**Homo sapiens TDP43 (TAR DNA-binding protein 43) [A0A0A0N0L3]**

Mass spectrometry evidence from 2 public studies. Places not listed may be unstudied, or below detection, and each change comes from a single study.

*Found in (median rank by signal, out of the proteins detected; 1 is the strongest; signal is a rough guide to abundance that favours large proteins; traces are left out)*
  gingival fibroblasts (Homo sapiens with Human alphaherpesvirus 1)  #1700 of 5200 (1 study)
  blood platelets  #2400 of 4100 (1 study)

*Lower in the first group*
  HSV-1 infection 72 h vs 0 h, in human gingival fibroblasts cultured in vitro: 1.5× (n=3)